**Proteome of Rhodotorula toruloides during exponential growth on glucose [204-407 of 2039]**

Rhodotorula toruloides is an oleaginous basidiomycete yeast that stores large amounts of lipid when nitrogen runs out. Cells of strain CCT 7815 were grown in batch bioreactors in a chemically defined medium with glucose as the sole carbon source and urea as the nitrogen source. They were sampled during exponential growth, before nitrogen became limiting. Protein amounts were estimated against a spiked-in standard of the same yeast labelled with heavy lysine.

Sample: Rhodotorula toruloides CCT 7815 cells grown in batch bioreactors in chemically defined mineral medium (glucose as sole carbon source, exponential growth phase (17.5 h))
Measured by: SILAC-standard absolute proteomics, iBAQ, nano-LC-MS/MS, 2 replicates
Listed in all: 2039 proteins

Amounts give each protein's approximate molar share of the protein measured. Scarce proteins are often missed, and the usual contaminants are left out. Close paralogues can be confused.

gene	accession	description	abundance (%)
RHTO_07040	M7X0Z1	3-isopropylmalate dehydratase	0.078
RHTO_06272	M7XVM0	Mitochondrial import inner membrane translocase subunit TIM17	0.078
RHTO_02759	M7XXN8	Asparagine synthase (Glutamine-hydrolyzing)	0.077
RHTO_01680	M7WUS1	Ammonium transporter	0.077
RHTO_03560	M7X9F4	Actin	0.077
RHTO_05934	M7WDP6	S-methyl-5-thioadenosine phosphorylase	0.076
RHTO_05064	M7XLU8	Tubulin beta chain	0.076
RHTO_04874	M7XLD8	Ran-specific GTPase-activating protein	0.075
RHTO_04986	M7X3B8	Protein phosphatase inhibitor 2	0.075
RHTO_00794	M7WXC3	Proline-tRNA ligase	0.074
RHTO_08013	M7WXS9	Glycerol-3-phosphate dehydrogenase	0.074
RHTO_07863	M7WR11	NADH dehydrogenase (Ubiquinone) Fe-S protein 4	0.073
RHTO_00391	M7Y042	UDP-glucose 4-epimerase	0.073
RHTO_01051	M7WP44	Asparaginyl-trna synthetase	0.073
RHTO_01694	M7XCW8	Small nuclear ribonucleoprotein Sm D3	0.071
RHTO_02628	M7WS17	Pyruvate carboxylase	0.071
RHTO_06528	M7XDY4	Ras-related protein Rab-1A	0.069
RHTO_03734	M7WQP1	U6 snRNA-associated Sm-like protein LSm7	0.069
RHTO_00216	M7XZN0	H/ACA ribonucleoprotein complex subunit 3	0.068
RHTO_06455	M7WD54	Cytochrome-b5 reductase	0.068
RHTO_01866	M7WU42	Plasma membrane ATPase	0.067
RHTO_03963	M7X8C7	Xylose reductase	0.066
RHTO_00200	M7WYT7	Complex 1 LYR protein domain-containing protein	0.066
RHTO_08104	M7WXH3	BAR adaptor protein	0.065
RHTO_05134	M7WFJ0	Arginine biosynthesis bifunctional protein ArgJ, mitochondrial	0.065
RHTO_01093	M7XET6	Mitochondrial import inner membrane translocase subunit TIM8	0.064
RHTO_07000	M7X0V7	DnaJ family protein	0.063
RHTO_02312	M7WKF8	2-oxoglutarate dehydrogenase E2 component (Dihydrolipoamide succinyltransferase)	0.063
RHTO_01205	M7WVW2	Succinate--CoA ligase	0.063
RHTO_01852	M7WTI0	Pyruvate dehydrogenase E1 component subunit alpha	0.063
RHTO_02988	M7X4L7	C-1-tetrahydrofolate synthase	0.062
RHTO_02009	M7XLS1	60S ribosomal protein l30	0.062
RHTO_01139	M7XDN2	Protein of 14-3-3 protein family	0.061
RHTO_02048	M7WL18	Acetyl-CoA C-acetyltransferase	0.06
RHTO_05609	M7WEL7	Mitochondrial carrier protein, tricarboxylate carrier	0.06
RHTO_01470	M7XNS3	Peroxisomal dehydratase	0.059
RHTO_05264	M7WM30	Succinate--CoA ligase	0.057
RHTO_04629	M7X2W2	Transitional endoplasmic reticulum ATPase	0.057
RHTO_05244	M7WM06	NADH-ubiquinone oxidoreductase	0.057
RHTO_04054	M7WH48	Ubiquitin-conjugating enzyme E2 N	0.056
RHTO_05042	M7WW95	2-methylcitrate dehydratase	0.056
RHTO_07923	M7WR65	Electron transfer flavoprotein alpha subunit	0.056
RHTO_02070	M7XBR4	NADH dehydrogenase (Ubiquinone) Fe-S protein 7	0.056
RHTO_07027	M7XUQ1	NADH dehydrogenase [ubiquinone] 1 alpha subcomplex subunit	0.055
RHTO_07795	M7WYJ5	Mitochondrial import receptor subunit TOM20	0.055
RHTO_04091	M7X825	V-type H+-transporting ATPase subunit E	0.054
RHTO_07721	M7WXQ3	Rho GTPase	0.052
RHTO_06289	M7X2H6	Lactoylglutathione lyase	0.052
RHTO_03404	M7WRH8	Protein disulfide-isomerase	0.052
RHTO_04891	M7X319	NADH dehydrogenase [ubiquinone] 1 alpha subcomplex subunit 4	0.051
RHTO_04196	M7WNN9	Methylenetetrahydrofolate reductase	0.051
RHTO_03763	M7WQ15	Thioredoxin	0.051
RHTO_07690	M7WYA2	Nuclear segregation protein Bfr1	0.051
RHTO_01385	M7XNJ1	Ribosomal protein L37, mitochondrial	0.051
RHTO_05301	M7XG68	Ribosomal protein	0.051
RHTO_06286	M7WUM6	Peroxiredoxin	0.05
RHTO_00370	M7WZ76	Wos2 protein	0.05
RHTO_01290	M7WW42	Isocitrate dehydrogenase	0.05
RHTO_06967	M7XUJ0	Mitochondrial large subunit ribosomal protein L11	0.05
RHTO_00462	M7XQ32	Calnexin	0.049
RHTO_02321	M7WS48	Ubiquitin-conjugating enzyme E2 D/E	0.049
RHTO_03106	M7XYK4	Cell division control protein 42	0.049
RHTO_02458	M7WK27	Carbohydrate-Binding Module Family 48 protein	0.049
RHTO_02599	M7WRH5	Ubiquitin-like protein 5	0.049
RHTO_05594	M7WEK6	Proteasome subunit beta	0.048
RHTO_07503	M7WYK3	Polyketide cyclase/dehydrase family protein	0.047
RHTO_05872	M7WKW0	Peptidyl-prolyl isomerase D (Cyclophilin D)	0.047
RHTO_02113	M7WL95	Sulfite reductase (NADPH) hemoprotein beta-component	0.047
RHTO_06639	M7WJX3	Nucleosome assembly protein 1-like 1	0.047
RHTO_03745	M7WQ86	L-malate dehydrogenase	0.047
RHTO_05003	M7XX52	Small nuclear ribonucleoprotein Sm D2	0.047
RHTO_00769	M7WX98	HAD-superfamily hydrolase, subfamily IIB	0.047
RHTO_01358	M7WUH0	Translation initiation factor eIF-1A	0.046
RHTO_05896	M7X4A9	T-complex protein 1 subunit beta	0.046
RHTO_04588	M7X2S6	Mitochondrial import inner membrane translocase subunit TIM44	0.046
RHTO_04193	M7XHN3	Phosphomannomutase	0.044
RHTO_07269	M7X0A1	Clathrin light chain	0.044
RHTO_04315	M7WN97	Isocitrate dehydrogenase (NADP+), mitochondrial	0.044
RHTO_01434	M7WMQ2	Uncharacterized protein	0.044
RHTO_00518	M7X7L3	Histidinol dehydrogenase	0.044
RHTO_05838	M7WKL7	Aldehyde dehydrogenase (NAD)	0.043
RHTO_07576	M7XHA1	Uncharacterized protein	0.043
RHTO_02273	M7WSY9	Glycerol-3-phosphate dehydrogenase	0.043
RHTO_06526	M7WJU4	Autophagy-related protein	0.043
RHTO_00615	M7WZX2	T-complex protein 1 subunit epsilon	0.042
RHTO_00178	M7X6S6	ATPase, F0 complex, subunit E, mitochondrial	0.042
RHTO_06193	M7XK01	Peroxidase	0.042
RHTO_05161	M7X6C3	RNA-binding protein 8A	0.042
RHTO_04213	M7XHQ6	Tryptophan synthase	0.041
RHTO_04421	M7WNK2	SERF family protein	0.041
RHTO_03062	M7XN51	Alcohol dehydrogenase	0.041
RHTO_06867	M7XUA4	RNA-binding protein	0.041
RHTO_06807	M7XU58	Zuotin	0.041
RHTO_08139	M7WXK0	Tryptophanyl-trna synthetase	0.04
RHTO_06035	M7X137	Lysine--tRNA ligase	0.04
RHTO_00749	M7WX81	UDP-glucose 6-dehydrogenase	0.04
RHTO_07904	M7XS31	Chaperonin-containing t-complex zeta subunit, Cct6	0.04
RHTO_03515	M7X9C2	Casein kinase 1	0.039
RHTO_03291	M7WY54	Uncharacterized protein	0.039
RHTO_06727	M7XTV9	Proteasome endopeptidase complex	0.039
RHTO_00494	M7X6S3	ATP-dependent 6-phosphofructokinase	0.039
RHTO_02453	M7WK24	Mitochondrial import receptor subunit TOM40	0.038
RHTO_07820	M7WYL9	Phosphoglucomutase	0.038
RHTO_05407	M7WMF3	Enoyl-CoA hydratase	0.038
RHTO_08045	M7WQ90	Branched-chain-amino-acid aminotransferase	0.038
RHTO_06749	M7X0R3	Rheb small monomeric GTPase RhbA	0.038
RHTO_06311	M7WUP8	Ribose 5-phosphate isomerase A	0.038
RHTO_03579	M7XJK5	Saccharopine dehydrogenase	0.038
RHTO_03757	M7XJ78	Phospho-2-dehydro-3-deoxyheptonate aldolase	0.038
RHTO_00152	M7XPA1	Threonyl-trna synthetase	0.038
RHTO_00558	M7X7Q5	Argininosuccinate lyase	0.037
RHTO_01181	M7WV51	Peptidylprolyl isomerase	0.037
RHTO_01240	M7WVZ3	50S ribosomal protein l13	0.036
RHTO_07136	M7WS60	Peptidyl-prolyl cis-trans isomerase	0.036
RHTO_00208	M7X6U8	Short-chain dehydrogenase/reductase SDR family protein	0.036
RHTO_05191	M7X6H1	Alanine-glyoxylate transaminase / serine-glyoxylate transaminase / serine-pyruvate transaminase	0.036
RHTO_00085	M7WYF4	Mitochondrial pyruvate carrier	0.036
RHTO_01392	M7WV85	N-acetyl-gamma-glutamyl-phosphate reductase / acetylglutamate kinase	0.036
RHTO_02446	M7WSH7	ATP-dependent rna helicase sub2	0.035
RHTO_00534	M7X6W8	Succinate dehydrogenase (Ubiquinone) cytochrome b subunit	0.035
RHTO_07250	M7WZJ7	Pyruvate dehydrogenase E1 component subunit beta	0.035
RHTO_07606	M7XHC3	Organic hydroperoxide resistance protein	0.035
RHTO_01354	M7WMH0	Carnitine acyl carnitine carrier, mitochondrial	0.035
RHTO_06551	M7WKC4	UTP--glucose-1-phosphate uridylyltransferase	0.035
RHTO_00409	M7X6J7	DUF1690 domain protein	0.035
RHTO_02102	M7WT46	Actin lateral binding protein	0.034
RHTO_00181	M7XZK8	RAS small monomeric GTPase	0.034
RHTO_05541	M7X568	Autophagic serine protease Alp2	0.034
RHTO_00125	M7WYK1	Small subunit ribosomal protein S17	0.034
RHTO_04183	M7XHM1	Serine/threonine-protein phosphatase 2A activator	0.034
RHTO_01032	M7XQ05	Proteasome subunit alpha type	0.034
RHTO_06694	M7X369	Dihydroxy-acid dehydratase	0.033
RHTO_04786	M7WVI3	T-complex protein 1 subunit theta	0.033
RHTO_02923	M7X520	Mitochondrial ribosomal protein subunit S27	0.033
RHTO_07304	M7X0D3	Septin AspB	0.033
RHTO_00824	M7WXF0	Serine/threonine-protein phosphatase	0.033
RHTO_05549	M7WEG7	Carbamoyl-phosphate synthase / aspartate carbamoyltransferase	0.033
ALA1	M7X1R6	Alanine--tRNA ligase	0.033
RHTO_04662	M7XW60	Tubulin beta chain	0.032
RHTO_05768	M7WLD5	Isocitrate lyase	0.032
RHTO_02528	M7WRR0	Vesicle budding-related protein, protein transporter SEC13	0.032
RHTO_02974	M7X4K6	V-type H+-transporting ATPase subunit A	0.032
RHTO_00183	M7X6S8	Proteophosphoglycan ppg4	0.032
RHTO_05829	M7WDS9	Heterogeneous nuclear ribonucleoprotein M	0.032
RHTO_08097	M7XFZ0	Aspartate kinase	0.032
RHTO_03166	M7WXU2	Ubiquitin-conjugating enzyme E2 D/E	0.031
RHTO_03444	M7WRL6	Gluconate 5-dehydrogenase	0.031
RHTO_06976	M7WTL0	Branched-chain amino acid aminotransferase	0.031
RHTO_06450	M7WD50	Translation machinery-associated protein 20	0.031
RHTO_06811	M7WT77	Aspartate-semialdehyde dehydrogenase	0.031
RHTO_04803	M7XL68	Uncharacterized protein	0.031
RHTO_07462	M7WZ54	ATP-dependent rna helicase dbp2	0.031
RHTO_00662	M7XQA4	Zinc finger protein 706	0.03
RHTO_07860	M7XGI7	2-oxoglutarate dehydrogenase E1 component (Succinyl-transferring)	0.03
RHTO_07587	M7WZL1	Mannose-1-phosphate guanylyltransferase	0.03
RHTO_04606	M7XW07	Suppressor of G2 allele of SKP1	0.03
RHTO_07601	M7XHC0	Vesicle-associated membrane protein-associated protein B	0.03
RHTO_02024	M7XLT9	Uncharacterized protein	0.03
RHTO_03559	M7XJI6	S-(hydroxymethyl)glutathione dehydrogenase	0.03
RHTO_06702	M7XD58	26S protease regulatory subunit 6a	0.03
RHTO_01064	M7WWV0	Carnitine O-acetyltransferase	0.03
RHTO_06810	M7X0E7	Nicotinate-nucleotide pyrophosphorylase [carboxylating]	0.03
RHTO_03309	M7WR81	Vacuolar fusion protein Mon1	0.029
RHTO_06870	M7X0J8	Phosphotransferase	0.029
RHTO_06068	M7XJJ4	Succinate dehydrogenase [ubiquinone] iron-sulfur subunit, mitochondrial	0.029
RHTO_01884	M7XML8	Proteophosphoglycan ppg4	0.029
RHTO_06869	M7X150	Methylated-DNA-protein-cysteine methyltransferase related protein	0.028
RHTO_04627	M7XW26	Mitochondrial inner membrane translocase subunit TIM10	0.028
RHTO_05343	M7WLN2	Oxysterol binding protein	0.028
RHTO_03202	M7XYT4	Adrenodoxin-type ferredoxin	0.028
RHTO_00388	M7X7A4	NADH dehydrogenase	0.028
RHTO_04463	M7WGA7	Phosphoketolase	0.027
RHTO_08027	M7XFR0	Acetyl-coenzyme A synthetase	0.027
RHTO_04535	M7XGU4	Proteasome endopeptidase complex	0.027
RHTO_02712	M7X3R8	NAD dependent oxidoreductase	0.027
RHTO_05194	M7WFS5	Importin beta-4 subunit	0.027
RHTO_06442	M7X414	26S non-ATPase regulatory subunit	0.027
RHTO_07748	M7XRN2	Electron transfer flavoprotein beta subunit	0.027
RHTO_07319	M7X0E8	BAR adaptor protein Hob3	0.027
RHTO_03928	M7X896	Threonine synthase	0.027
RHTO_00112	M7XP52	Formamidase	0.026
RHTO_05245	M7WF78	Sec14-like protein	0.026
RHTO_08155	M7WQK5	Ribonuclease III	0.026
RHTO_05315	M7WFF1	Mitochondrial peptidyl-trna hydrolase	0.026
RHTO_03922	M7XIA4	Elongation factor 1-gamma	0.026
RHTO_02430	M7XAQ2	60S ribosomal protein l7 l12	0.026
RHTO_04622	M7XW21	Mannose-6-phosphate isomerase	0.026
RHTO_02596	M7XKF7	Beta-1,3-N-acetylglucosaminyltransferase, glycosyltransferase family 49 protein	0.026
RHTO_07925	M7XGQ3	Mitochondrial import inner membrane translocase subunit TIM9	0.026
RHTO_03256	M7WY18	SRP40 domain containing protein	0.026
RHTO_01459	M7WMR9	Malate synthase	0.026
RHTO_05621	M7WKY0	Small nuclear ribonucleoprotein Sm D1	0.025
TIF32	M7WEJ0	Eukaryotic translation initiation factor 3 subunit A	0.025
RHTO_06886	M7WTD9	Serine-tRNA ligase	0.025
RHTO_03952	M7XID0	Translation initiation factor eIF-2 gamma subunit	0.025
NIP1	M7WNK5	Eukaryotic translation initiation factor 3 subunit C	0.025
RHTO_05270	M7WFA3	NADH dehydrogenase (Ubiquinone) Fe-S protein 8	0.025
RHTO_07202	M7XTB2	Inosine triphosphate pyrophosphatase	0.025
RHTO_00592	M7XQH9	Uncharacterized protein	0.025
RHTO_00111	M7XZD3	Adenylosuccinate lyase	0.025
RHTO_04801	M7WVK0	ATP-dependent rna helicase suv3	0.025
RHTO_00652	M7XQ93	Class II aldolase/adducin domain containing protein	0.025
RHTO_05854	M7WDV4	Protein of heat shock protein 70 family	0.024
RHTO_07196	M7WSB2	3-isopropylmalate dehydrogenase	0.024